Small molecules identified in human serum reference material SRM 909c by LC-MS/MS (positive mode)

SRM 909c is a human serum reference material, originally certified for clinical analytes, that was included here among a panel of human biological materials. It was profiled by nontargeted positive-mode liquid chromatography–tandem mass spectrometry, with compounds named by library matching of fragment spectra.

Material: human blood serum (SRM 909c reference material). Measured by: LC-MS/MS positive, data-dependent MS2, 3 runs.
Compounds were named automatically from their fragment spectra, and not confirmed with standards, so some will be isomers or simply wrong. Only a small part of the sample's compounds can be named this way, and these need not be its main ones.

| compound | runs seen in |
| --- | --- |
| 4-Guanidinobutanoic acid | 3/3 |
| Pseudouridine | 3/3 |
| Arginine | 2/3 |
| Gabapentin | 2/3 |
| Glutamic acid | 2/3 |
| N-Formylkynurenine | 2/3 |
| Pantothenic acid | 2/3 |
| pyroGlu-Pro | 2/3 |
| Uracil | 2/3 |
| Urocanic acid | 2/3 |

The matches include the modified nucleoside pseudouridine and the anticonvulsant gabapentin, which likely reflects medication in the donor material. The three runs are repeat analyses of a single pooled serum material, not separate donors.